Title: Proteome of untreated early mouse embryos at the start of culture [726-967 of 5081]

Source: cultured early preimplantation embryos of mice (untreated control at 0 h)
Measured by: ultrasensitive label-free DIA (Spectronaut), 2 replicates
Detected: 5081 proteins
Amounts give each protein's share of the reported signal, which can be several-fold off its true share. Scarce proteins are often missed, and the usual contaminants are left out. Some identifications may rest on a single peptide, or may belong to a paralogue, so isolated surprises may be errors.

726. Cit (Citron Rho-interacting kinase) — 190 ppm
727. Pfdn6 (Prefoldin subunit 6) — 190 ppm
728. Actr2 (Actin-related protein 2) — 180 ppm
729. Serbp1 (SERPINE1 mRNA-binding protein 1) — 180 ppm
730. Sbds (Ribosome maturation protein SBDS) — 180 ppm
731. Gfus (GDP-L-fucose synthase) — 180 ppm
732. Xrcc5 (X-ray repair cross-complementing protein 5) — 180 ppm
733. Bub3 (Mitotic checkpoint protein BUB3) — 180 ppm
734. Pgm2l1 (Glucose 1,6-bisphosphate synthase) — 180 ppm
735. Cisd1 (CDGSH iron-sulfur domain-containing protein 1) — 180 ppm
736. Atp5pd (ATP synthase peripheral stalk subunit d, mitochondrial) — 180 ppm
737. Rpn2 (Dolichyl-diphosphooligosaccharide--protein glycosyltransferase subunit 2) — 180 ppm
738. Letm1 (Mitochondrial proton/calcium exchanger protein) — 180 ppm
739. Ehd3 (EH domain-containing protein 3) — 180 ppm
740. Dars1 (Aspartate--tRNA ligase, cytoplasmic) — 180 ppm
741. Mocs3 (Adenylyltransferase and sulfurtransferase MOCS3) — 180 ppm
742. Cyb5a (Cytochrome b5) — 180 ppm
743. Mrps33 (Small ribosomal subunit protein mS33) — 180 ppm
744. Ap1m2 (AP-1 complex subunit mu-2) — 180 ppm
745. Slc45a3 (Solute carrier family 45 member 3) — 180 ppm
746. Pdpk1 (3-phosphoinositide-dependent protein kinase 1) — 180 ppm
747. Efl1 (Elongation factor-like GTPase 1) — 180 ppm
748. Rpl38 (Large ribosomal subunit protein eL38) — 180 ppm
749. Paxbp1 (PAX3- and PAX7-binding protein 1) — 180 ppm
750. Lsr (Lipolysis-stimulated lipoprotein receptor) — 180 ppm
751. Pttg1ip (Pituitary tumor-transforming gene 1 protein-interacting protein) — 180 ppm
752. Anks6 (Ankyrin repeat and SAM domain-containing protein 6) — 180 ppm
753. Nif3l1 (NIF3-like protein 1) — 180 ppm
754. Upp1 (Uridine phosphorylase 1) — 180 ppm
755. Lypla1 (Acyl-protein thioesterase 1) — 180 ppm
756. Kif23 (Kinesin-like protein KIF23) — 180 ppm
757. Rrm2b (Ribonucleoside-diphosphate reductase subunit M2 B) — 180 ppm
758. Clybl (Citramalyl-CoA lyase, mitochondrial) — 170 ppm
759. Ints1 (Integrator complex subunit 1) — 170 ppm
760. Etf1 (Eukaryotic peptide chain release factor subunit 1) — 170 ppm
761. Paics (Bifunctional phosphoribosylaminoimidazole carboxylase/phosphoribosylaminoimidazole succinocarboxamide synthetase) — 170 ppm
762. Rab3d (Ras-related protein Rab-3D) — 170 ppm
763. Eif4h (Eukaryotic translation initiation factor 4H) — 170 ppm
764. Ssb (Lupus La protein homolog) — 170 ppm
765. Cd55 (Complement decay-accelerating factor, GPI-anchored) — 170 ppm
766. Rpl36 (Large ribosomal subunit protein eL36) — 170 ppm
767. Eif3a (Eukaryotic translation initiation factor 3 subunit A) — 170 ppm
768. Adam10 (Disintegrin and metalloproteinase domain-containing protein 10) — 170 ppm
769. Tonsl (Tonsoku-like protein) — 170 ppm
770. Usp46 (Ubiquitin carboxyl-terminal hydrolase 46) — 170 ppm
771. Ubfd1 (Ubiquitin domain-containing protein UBFD1) — 170 ppm
772. Afdn (Afadin) — 170 ppm
773. Flnc (Filamin-C) — 170 ppm
774. Vps35 (Vacuolar protein sorting-associated protein 35) — 170 ppm
775. Gstt2 (Glutathione S-transferase theta-2) — 170 ppm
776. Sec31a (Protein transport protein Sec31A) — 170 ppm
777. Ipo8 (Importin-8) — 170 ppm
778. Opa1 (Dynamin-like GTPase OPA1, mitochondrial) — 170 ppm
779. Atp6ap2 (Renin receptor) — 170 ppm
780. Rab10 (Ras-related protein Rab-10) — 170 ppm
781. Kntc1 (Kinetochore-associated protein 1) — 170 ppm
782. Mios (GATOR2 complex protein MIOS) — 170 ppm, seen in 1 of 2
783. Lypla2 (Acyl-protein thioesterase 2) — 170 ppm
784. Pcbd1 (Pterin-4-alpha-carbinolamine dehydratase) — 170 ppm
785. Hnrnph1 (Heterogeneous nuclear ribonucleoprotein H) — 170 ppm
786. Arpc1b (Actin-related protein 2/3 complex subunit 1B) — 170 ppm
787. Atg12 (Ubiquitin-like protein ATG12) — 170 ppm
788. Sub1 (Activated RNA polymerase II transcriptional coactivator p15) — 170 ppm
789. Shcbp1 (SHC SH2 domain-binding protein 1) — 170 ppm
790. Gstp1 (Glutathione S-transferase P 1) — 170 ppm
791. Atp5f1e (ATP synthase F(1) complex subunit epsilon, mitochondrial) — 170 ppm
792. Bag6 (Large proline-rich protein BAG6) — 170 ppm
793. Adsl (Adenylosuccinate lyase) — 170 ppm
794. Rab4b (Ras-related protein Rab-4B) — 170 ppm
795. Ube2q1 (Ubiquitin-conjugating enzyme E2 Q1) — 170 ppm
796. Mcm7 (DNA replication licensing factor MCM7) — 170 ppm
797. Ap2a1 (AP-2 complex subunit alpha-1) — 160 ppm
798. Nipsnap1 (Protein NipSnap homolog 1) — 160 ppm
799. Txndc12 (Thioredoxin domain-containing protein 12) — 160 ppm
800. Eef2k (Eukaryotic elongation factor 2 kinase) — 160 ppm
801. Kit (Mast/stem cell growth factor receptor Kit) — 160 ppm
802. Plk1 (Serine/threonine-protein kinase PLK1) — 160 ppm
803. Cnbp (CCHC-type zinc finger nucleic acid binding protein) — 160 ppm
804. Cd164l2 (CD164 sialomucin-like 2 protein) — 160 ppm
805. Elavl2 (ELAV-like protein 2) — 160 ppm
806. Ndufs3 (NADH dehydrogenase [ubiquinone] iron-sulfur protein 3, mitochondrial) — 160 ppm
807. Mphosph6 (M-phase phosphoprotein 6) — 160 ppm
808. Wnk2 (Serine/threonine-protein kinase WNK2) — 160 ppm
809. Pdhx (Pyruvate dehydrogenase protein X component, mitochondrial) — 160 ppm
810. Pex14 (Peroxisomal membrane protein PEX14) — 160 ppm
811. Sdha (Succinate dehydrogenase [ubiquinone] flavoprotein subunit, mitochondrial) — 160 ppm
812. Wars1 (Tryptophan--tRNA ligase, cytoplasmic) — 160 ppm
813. Eif2b5 (Translation initiation factor eIF2B subunit epsilon) — 160 ppm
814. Spast (Spastin) — 160 ppm
815. Usp14 (Ubiquitin carboxyl-terminal hydrolase 14) — 160 ppm
816. Cnot6l (CCR4-NOT transcription complex subunit 6-like) — 160 ppm
817. Lpcat1 (Lysophosphatidylcholine acyltransferase 1) — 160 ppm
818. Lsm7 (U6 snRNA-associated Sm-like protein LSm7) — 160 ppm
819. Hdlbp (Vigilin) — 160 ppm
820. Mms19 (MMS19 nucleotide excision repair protein homolog) — 160 ppm
821. Psmd1 (26S proteasome non-ATPase regulatory subunit 1) — 160 ppm
822. Sucla2 (Succinate--CoA ligase [ADP-forming] subunit beta, mitochondrial) — 160 ppm
823. Psmd6 (26S proteasome non-ATPase regulatory subunit 6) — 160 ppm
824. Plxnb2 (Plexin-B2) — 160 ppm
825. Rplp2 (Large ribosomal subunit protein P2) — 160 ppm
826. Sec23a (Protein transport protein Sec23A) — 160 ppm
827. Ap2m1 (AP-2 complex subunit mu) — 160 ppm
828. Eif4g2 (Eukaryotic translation initiation factor 4 gamma 2) — 160 ppm
829. Pcca (Propionyl-CoA carboxylase alpha chain, mitochondrial) — 160 ppm
830. Epb41l2 (Band 4.1-like protein 2) — 160 ppm
831. Btf3l4 (Transcription factor BTF3 homolog 4) — 160 ppm
832. Supt16h (FACT complex subunit SPT16) — 160 ppm
833. Hmgb2 (High mobility group protein B2) — 150 ppm
834. Dlgap5 (Disks large-associated protein 5) — 150 ppm
835. Psmb2 (Proteasome subunit beta type-2) — 150 ppm
836. Sacm1l (Phosphatidylinositol-3-phosphatase SAC1) — 150 ppm
837. Pithd1 (PITH domain-containing protein 1) — 150 ppm
838. Atad1 (Outer mitochondrial transmembrane helix translocase) — 150 ppm
839. Anapc5 (Anaphase-promoting complex subunit 5) — 150 ppm
840. Mapre2 (Microtubule-associated protein RP/EB family member 2) — 150 ppm
841. Cox5b (Cytochrome c oxidase subunit 5B, mitochondrial) — 150 ppm
842. Acadsb (Short/branched chain specific acyl-CoA dehydrogenase, mitochondrial) — 150 ppm
843. Atp6v1g1 (V-type proton ATPase subunit G 1) — 150 ppm
844. Akirin2 (Akirin-2) — 150 ppm
845. Calb1 (Calbindin) — 150 ppm
846. Vps16 (Vacuolar protein sorting-associated protein 16 homolog) — 150 ppm
847. Anp32b (Acidic leucine-rich nuclear phosphoprotein 32 family member B) — 150 ppm
848. Mcm2 (DNA replication licensing factor MCM2) — 150 ppm
849. Racgap1 (Rac GTPase-activating protein 1) — 150 ppm
850. Abhd16a (Phosphatidylserine lipase ABHD16A) — 150 ppm
851. Tmc3 (Transmembrane channel-like protein 3) — 150 ppm
852. Lyrm4 (LYR motif-containing protein 4) — 150 ppm
853. Rpl19 (Large ribosomal subunit protein eL19) — 150 ppm
854. Celf6 (CUGBP Elav-like family member 6) — 150 ppm
855. Fkbp3 (Peptidyl-prolyl cis-trans isomerase FKBP3) — 150 ppm
856. Mtf2 (Metal-response element-binding transcription factor 2) — 150 ppm, seen in 1 of 2
857. Hsdl2 (Hydroxysteroid dehydrogenase-like protein 2) — 150 ppm
858. Reep2 (Receptor expression-enhancing protein 2) — 150 ppm
859. Ubqln1 (Ubiquilin-1) — 150 ppm
860. Iah1 (Isoamyl acetate-hydrolyzing esterase 1 homolog) — 150 ppm
861. Nutf2 (Nuclear transport factor 2) — 150 ppm
862. Nrdc (Nardilysin) — 150 ppm
863. Sgta (Small glutamine-rich tetratricopeptide repeat-containing protein alpha) — 150 ppm
864. Pitrm1 (Presequence protease, mitochondrial) — 150 ppm
865. Nars1 (Asparagine--tRNA ligase, cytoplasmic) — 150 ppm
866. Rap1b (Ras-related protein Rap-1b) — 150 ppm
867. Trap1 (Heat shock protein 75 kDa, mitochondrial) — 140 ppm
868. Mtap (S-methyl-5'-thioadenosine phosphorylase) — 140 ppm
869. Pccb (Propionyl-CoA carboxylase beta chain, mitochondrial) — 140 ppm
870. Txndc17 (Thioredoxin domain-containing protein 17) — 140 ppm
871. Mapk3 (Mitogen-activated protein kinase 3) — 140 ppm
872. Ivd (Isovaleryl-CoA dehydrogenase, mitochondrial) — 140 ppm
873. Rcc2 (Protein RCC2) — 140 ppm
874. Nadk2 (NAD kinase 2, mitochondrial) — 140 ppm
875. Eif2s3x (Eukaryotic translation initiation factor 2 subunit 3, X-linked) — 140 ppm
876. Chchd3 (MICOS complex subunit Mic19) — 140 ppm
877. Tbc1d1 (TBC1 domain family member 1) — 140 ppm
878. Pdzk1 (Na(+)/H(+) exchange regulatory cofactor NHE-RF3) — 140 ppm
879. Ctsd (Cathepsin D) — 140 ppm
880. Ccdc110 (Coiled-coil domain-containing protein 110) — 140 ppm
881. Ppp1ca (Serine/threonine-protein phosphatase PP1-alpha catalytic subunit) — 140 ppm
882. Mapre1 (Microtubule-associated protein RP/EB family member 1) — 140 ppm
883. Nans (N-acetylneuraminate-9-phosphate synthase) — 140 ppm
884. Nck1 (SH2/SH3 adapter protein Nck1) — 140 ppm
885. Rpl18a (Large ribosomal subunit protein eL20) — 140 ppm
886. Atp2c1 (Calcium-transporting ATPase type 2C member 1) — 140 ppm
887. Hectd1 (E3 ubiquitin-protein ligase HECTD1) — 140 ppm
888. Hook1 (Protein Hook homolog 1) — 140 ppm
889. Psmc4 (26S proteasome regulatory subunit 6B) — 140 ppm
890. Rpl21 (Large ribosomal subunit protein eL21) — 140 ppm
891. Ktn1 (Kinectin) — 140 ppm
892. Syncrip (Heterogeneous nuclear ribonucleoprotein Q) — 140 ppm
893. Itsn2 (Intersectin-2) — 140 ppm
894. Pgm2 (Phosphopentomutase) — 140 ppm
895. Zwilch (Protein zwilch homolog) — 140 ppm
896. Rbpms2 (RNA-binding protein with multiple splicing 2) — 140 ppm
897. Rnf185 (E3 ubiquitin-protein ligase RNF185) — 140 ppm
898. Gpx1 (Glutathione peroxidase 1) — 140 ppm
899. Rnf220 (E3 ubiquitin-protein ligase Rnf220) — 140 ppm
900. Ndufa13 (NADH dehydrogenase [ubiquinone] 1 alpha subcomplex subunit 13) — 140 ppm
901. Armc10 (Armadillo repeat-containing protein 10) — 140 ppm
902. Polr2g (DNA-directed RNA polymerase II subunit RPB7) — 140 ppm
903. Eif4e (Eukaryotic translation initiation factor 4E) — 140 ppm
904. Helz (Probable helicase with zinc finger domain) — 140 ppm
905. Gnrh1 (Progonadoliberin-1) — 140 ppm
906. Fam3c (Protein FAM3C) — 140 ppm
907. Acad10 (Acyl-CoA dehydrogenase family member 10) — 140 ppm
908. Atp6v1c1 (V-type proton ATPase subunit C 1) — 140 ppm
909. Baiap2l1 (BAR/IMD domain-containing adapter protein 2-like 1) — 140 ppm
910. Abcf3 (ATP-binding cassette sub-family F member 3) — 140 ppm
911. Cox6b1 (Cytochrome c oxidase subunit 6B1) — 130 ppm
912. Dad1 (Dolichyl-diphosphooligosaccharide--protein glycosyltransferase subunit DAD1) — 130 ppm
913. Depdc7 (DEP domain-containing protein 7) — 130 ppm
914. Tpd52l2 (Tumor protein D54) — 130 ppm
915. Myo18a (Unconventional myosin-XVIIIa) — 130 ppm
916. Stg (Uncharacterized protein C6orf15 homolog) — 130 ppm
917. Slu7 (Pre-mRNA-splicing factor SLU7) — 130 ppm
918. Rps27l (Small ribosomal subunit protein eS27-like) — 130 ppm
919. Usp30 (Ubiquitin carboxyl-terminal hydrolase 30) — 130 ppm
920. Dnaaf5 (Dynein axonemal assembly factor 5) — 130 ppm
921. Eif4b (Eukaryotic translation initiation factor 4B) — 130 ppm
922. Htra1 (Serine protease HTRA1) — 130 ppm
923. Lsm3 (U6 snRNA-associated Sm-like protein LSm3) — 130 ppm
924. Fbxo22 (F-box only protein 22) — 130 ppm
925. Fhip1a (FHF complex subunit HOOK-interacting protein 1A) — 130 ppm
926. Ptpn18 (Tyrosine-protein phosphatase non-receptor type 18) — 130 ppm
927. Phgdh (D-3-phosphoglycerate dehydrogenase) — 130 ppm
928. Czib (CXXC motif containing zinc binding protein) — 130 ppm
929. Rps29 (Small ribosomal subunit protein uS14) — 130 ppm
930. Srsf3 (Serine/arginine-rich splicing factor 3) — 130 ppm
931. Fam83g (Protein FAM83G) — 130 ppm
932. Tars1 (Threonine--tRNA ligase 1, cytoplasmic) — 130 ppm
933. Asz1 (Ankyrin repeat, SAM and basic leucine zipper domain-containing protein 1) — 130 ppm
934. Pld1 (Phospholipase D1) — 130 ppm
935. Lbr (Delta(14)-sterol reductase LBR) — 130 ppm
936. Gatd3 (Glutamine amidotransferase-like class 1 domain-containing protein 3, mitochondrial) — 130 ppm
937. Ppp2ca (Serine/threonine-protein phosphatase 2A catalytic subunit alpha isoform) — 130 ppm
938. Acp6 (Lysophosphatidic acid phosphatase type 6) — 130 ppm
939. Nomo1 (BOS complex subunit NOMO1) — 130 ppm
940. Tnpo1 (Transportin-1) — 130 ppm
941. Thg1l (Probable tRNA(His) guanylyltransferase) — 130 ppm
942. Eif4a3 (Eukaryotic initiation factor 4A-III) — 130 ppm
943. Stt3b (Dolichyl-diphosphooligosaccharide--protein glycosyltransferase subunit STT3B) — 130 ppm
944. Mocs1 (Molybdenum cofactor biosynthesis protein 1) — 130 ppm
945. Uap1 (UDP-N-acetylhexosamine pyrophosphorylase) — 130 ppm
946. Hmga2 (High mobility group protein HMGI-C) — 130 ppm
947. Paip1 (Polyadenylate-binding protein-interacting protein 1) — 130 ppm
948. Ncstn (Nicastrin) — 130 ppm
949. Ddx39b (Spliceosome RNA helicase Ddx39b) — 130 ppm
950. Mycbp (c-Myc-binding protein) — 130 ppm
951. Psma2 (Proteasome subunit alpha type-2) — 130 ppm
952. Eif3j1 (Eukaryotic translation initiation factor 3 subunit J-A) — 130 ppm
953. Blmh (Bleomycin hydrolase) — 130 ppm
954. Camk2d (Calcium/calmodulin-dependent protein kinase type II subunit delta) — 130 ppm
955. Nfs1 (Cysteine desulfurase) — 130 ppm
956. Lsm4 (U6 snRNA-associated Sm-like protein LSm4) — 130 ppm
957. Cyth2 (Cytohesin-2) — 130 ppm
958. Mcm3 (DNA replication licensing factor MCM3) — 120 ppm
959. Iars2 (Isoleucine--tRNA ligase, mitochondrial) — 120 ppm
960. Nlrp4e (NACHT, LRR and PYD domains-containing protein 4E) — 120 ppm
961. Abcf1 (ATP-binding cassette sub-family F member 1) — 120 ppm
962. Morf4l1 (Mortality factor 4-like protein 1) — 120 ppm
963. Stx5 (Syntaxin-5) — 120 ppm
964. Tbcd (Tubulin-specific chaperone D) — 120 ppm
965. Dtx2 (Probable E3 ubiquitin-protein ligase DTX2) — 120 ppm
966. Pgd (6-phosphogluconate dehydrogenase, decarboxylating) — 120 ppm
967. Rfk (Riboflavin kinase) — 120 ppm